== PF3D7_0106100 V-type proton ATPase subunit C in Plasmodium falciparum [Q8I280] ==

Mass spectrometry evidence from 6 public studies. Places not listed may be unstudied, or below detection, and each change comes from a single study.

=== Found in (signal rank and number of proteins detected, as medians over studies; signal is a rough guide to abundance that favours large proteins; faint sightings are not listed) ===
  asexual blood stage (Plasmodium falciparum with Homo sapiens)  #430 of 5900 (1 study)
  stage V gametocytes  #340 of 2300 (1 study)
  cultured cells  #630 of 3800 (2 studies, 550 to 700)
  gametocytes  #910 of 4300 (1 study)
  cultured cells (Plasmodium falciparum with Homo sapiens)  #1100 of 2500 (1 study)

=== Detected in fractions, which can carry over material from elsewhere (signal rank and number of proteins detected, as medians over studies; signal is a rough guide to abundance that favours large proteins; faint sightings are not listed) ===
  gametocytes, 25-35% sucrose fraction  #260 of 1600 (1 study)
  gametocytes, 45-60% sucrose fraction  #500 of 1700 (1 study)